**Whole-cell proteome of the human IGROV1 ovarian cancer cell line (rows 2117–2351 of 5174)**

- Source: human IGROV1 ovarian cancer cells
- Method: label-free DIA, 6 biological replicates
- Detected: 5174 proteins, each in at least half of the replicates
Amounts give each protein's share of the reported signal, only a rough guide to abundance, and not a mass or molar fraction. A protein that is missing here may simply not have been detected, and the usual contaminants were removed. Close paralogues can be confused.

2117. ERCC3 — 58 ppm
2118. IRF2BP2 — 58 ppm
2119. EPB41L2 — 58 ppm
2120. ZNF638 — 58 ppm
2121. QKI — 58 ppm
2122. B4GALT1 — 58 ppm
2123. DRAP1 — 58 ppm
2124. BTF3 — 58 ppm
2125. TMEM263 — 58 ppm
2126. PTCD3 — 58 ppm
2127. LSM12 — 58 ppm
2128. SDF2L1 — 58 ppm
2129. BROX — 58 ppm
2130. PUM1 — 58 ppm
2131. SEC62 — 58 ppm
2132. SF3B4 — 58 ppm
2133. GNE — 58 ppm
2134. PLAA — 58 ppm
2135. FSTL1 — 58 ppm
2136. MRPL13 — 58 ppm
2137. PBXIP1 — 58 ppm
2138. PRPF4 — 58 ppm
2139. UBXN4 — 58 ppm
2140. DCTN1 — 58 ppm
2141. AGL — 58 ppm
2142. SRPRA — 58 ppm
2143. SUPT6H — 58 ppm
2144. ZC3HC1 — 58 ppm
2145. KIAA1143 — 57 ppm, detected in 5 of 6
2146. MRPS14 — 57 ppm
2147. DDX24 — 57 ppm
2148. XPOT — 57 ppm
2149. WRNIP1 — 57 ppm
2150. MBNL1 — 57 ppm
2151. RIDA — 57 ppm
2152. ATL2 — 57 ppm
2153. UFL1 — 57 ppm
2154. ARL6IP1 — 57 ppm
2155. RPS15 — 57 ppm
2156. RBM17 — 57 ppm
2157. PEG10 — 57 ppm
2158. POLA1 — 57 ppm
2159. NHLRC2 — 57 ppm
2160. TMCO1 — 57 ppm
2161. MRPL3 — 57 ppm
2162. CALD1 — 57 ppm
2163. PATJ — 57 ppm
2164. MOXD1 — 57 ppm
2165. COPG2 — 57 ppm
2166. GNG12 — 57 ppm
2167. PTGES2 — 57 ppm
2168. SNX4 — 57 ppm
2169. LUC7L3 — 57 ppm
2170. HOXB4 — 57 ppm
2171. GLIPR2 — 57 ppm
2172. M6PR — 57 ppm
2173. MET — 57 ppm
2174. CLASP2 — 57 ppm
2175. NUFIP2 — 57 ppm
2176. MRPL28 — 57 ppm
2177. UNC119B — 57 ppm
2178. TJP1 — 57 ppm
2179. SNX17 — 57 ppm
2180. CRIP2 — 57 ppm
2181. ICMT — 57 ppm
2182. SARS2 — 57 ppm
2183. SERPINB1 — 57 ppm
2184. VPS16 — 57 ppm
2185. NOP14 — 56 ppm
2186. OGA — 56 ppm
2187. TTC4 — 56 ppm
2188. GNAQ — 56 ppm
2189. LRPAP1 — 56 ppm
2190. SEPHS1 — 56 ppm
2191. STRN3 — 56 ppm
2192. SEH1L — 56 ppm
2193. GPX1 — 56 ppm
2194. PPIF — 56 ppm
2195. HIGD1A — 56 ppm
2196. MRPS27 — 56 ppm
2197. NOL11 — 56 ppm
2198. PLCG1 — 56 ppm
2199. METAP1 — 56 ppm
2200. GUSB — 56 ppm
2201. KNTC1 — 56 ppm
2202. SMCHD1 — 56 ppm
2203. GORASP2 — 55 ppm
2204. FAM83H — 55 ppm
2205. INO80 — 55 ppm
2206. CASK — 55 ppm
2207. AGO2 — 55 ppm
2208. PVR — 55 ppm, detected in 5 of 6
2209. SEMA3C — 55 ppm
2210. HSPA14 — 55 ppm
2211. OSBP2 — 55 ppm, detected in 5 of 6
2212. SHOC2 — 55 ppm
2213. SMARCA4 — 55 ppm
2214. CLUH — 55 ppm
2215. KIF16B — 55 ppm, detected in 5 of 6
2216. GET4 — 55 ppm
2217. GBE1 — 55 ppm
2218. XPO5 — 55 ppm
2219. OSTF1 — 55 ppm
2220. MRPL9 — 55 ppm
2221. PRPF38A — 55 ppm
2222. RAB10 — 55 ppm
2223. ARHGEF1 — 55 ppm
2224. ATG3 — 55 ppm
2225. FAF1 — 54 ppm
2226. PARN — 54 ppm
2227. EXOSC4 — 54 ppm
2228. NOP53 — 54 ppm
2229. BICC1 — 54 ppm
2230. SUPV3L1 — 54 ppm
2231. LMCD1 — 54 ppm, detected in 5 of 6
2232. MRPS26 — 54 ppm
2233. GLUL — 54 ppm
2234. RBBP9 — 54 ppm
2235. PYCR2 — 54 ppm
2236. CAP2 — 54 ppm
2237. LUZP1 — 54 ppm
2238. BTF3L4 — 54 ppm
2239. RAB5A — 54 ppm
2240. NDC1 — 54 ppm
2241. GBF1 — 54 ppm
2242. USP48 — 54 ppm
2243. NDUFAF3 — 54 ppm
2244. SLC7A5 — 54 ppm
2245. TRIP6 — 54 ppm
2246. IGFBP3 — 54 ppm
2247. ATG16L1 — 54 ppm
2248. MRPL27 — 54 ppm
2249. ARK2N — 54 ppm
2250. ZFAND6 — 54 ppm, detected in 5 of 6
2251. EMC2 — 54 ppm
2252. INTS9 — 53 ppm
2253. GALM — 53 ppm
2254. BTAF1 — 53 ppm
2255. EFL1 — 53 ppm
2256. PCK2 — 53 ppm
2257. SH3GLB1 — 53 ppm
2258. TUBB2A/TUBB2B — 53 ppm
2259. LLGL1 — 53 ppm
2260. AGFG1 — 53 ppm
2261. CYB5A — 53 ppm
2262. RAB1A — 53 ppm
2263. GTF3C5 — 53 ppm
2264. PRPS1 — 53 ppm
2265. GOLGB1 — 53 ppm
2266. EXOSC6 — 53 ppm
2267. ILK — 53 ppm
2268. NAA50 — 53 ppm
2269. DENR — 53 ppm
2270. NOL7 — 53 ppm
2271. UAP1 — 53 ppm
2272. FAM91A1 — 53 ppm
2273. POLR1G — 53 ppm
2274. STK25/STK26 — 53 ppm, detected in 5 of 6
2275. TMX3 — 53 ppm
2276. RPS6KA3 — 53 ppm
2277. NKRF — 53 ppm
2278. MRPL38 — 52 ppm
2279. SHC1 — 52 ppm
2280. ZC3H15 — 52 ppm
2281. ABCB7 — 52 ppm
2282. SRGAP2 — 52 ppm
2283. OXSR1 — 52 ppm
2284. POLRMT — 52 ppm
2285. EIF2AK2 — 52 ppm
2286. ITGA2 — 52 ppm
2287. PPP4R3A — 52 ppm
2288. PALLD — 52 ppm
2289. MT-CO1 — 52 ppm
2290. ERLIN1 — 52 ppm
2291. RPL7L1 — 52 ppm
2292. HNRNPLL — 52 ppm
2293. RPAP3 — 52 ppm
2294. SSU72 — 52 ppm
2295. COA4 — 52 ppm
2296. TST — 52 ppm
2297. LTBP4 — 52 ppm, detected in 5 of 6
2298. NDUFB3 — 52 ppm
2299. NDUFAF4 — 52 ppm
2300. EXOC4 — 52 ppm
2301. BST2 — 52 ppm
2302. KYAT3 — 52 ppm
2303. ZCCHC8 — 52 ppm
2304. HMGA1 — 51 ppm
2305. TRUB1 — 51 ppm
2306. STX12 — 51 ppm
2307. CDC40 — 51 ppm
2308. CNPY3 — 51 ppm
2309. HELLS — 51 ppm
2310. SCAMP4 — 51 ppm
2311. NUBP2 — 51 ppm
2312. PAAF1 — 51 ppm
2313. FLAD1 — 51 ppm
2314. YES1 — 51 ppm
2315. TMT1A — 51 ppm
2316. AP3S1 — 51 ppm
2317. OVCA2 — 51 ppm
2318. NIFK — 51 ppm
2319. MRPL10 — 51 ppm
2320. PDS5A — 51 ppm
2321. GTF2B — 51 ppm
2322. ASL — 51 ppm
2323. POGLUT2 — 51 ppm
2324. TXNRD2 — 51 ppm
2325. LSR — 51 ppm
2326. SYNE2 — 50 ppm
2327. DDX20 — 50 ppm
2328. PDCD6 — 50 ppm
2329. RER1 — 50 ppm
2330. ACAA1 — 50 ppm
2331. STXBP2 — 50 ppm
2332. ATPAF1 — 50 ppm
2333. HOXB6 — 50 ppm
2334. ACBD3 — 50 ppm
2335. EXOSC3 — 50 ppm
2336. ZC3H14 — 50 ppm
2337. CLU — 50 ppm
2338. RP2 — 50 ppm
2339. YLPM1 — 50 ppm
2340. SUPT4H1 — 50 ppm
2341. SMARCA1 — 50 ppm
2342. UCK2 — 50 ppm
2343. DARS2 — 50 ppm
2344. MAP1S — 50 ppm
2345. INTS1 — 50 ppm
2346. ARF5 — 50 ppm
2347. UBE2S — 50 ppm
2348. ATOX1 — 50 ppm
2349. CSNK1D — 50 ppm
2350. PUDP — 50 ppm
2351. SNX6 — 50 ppm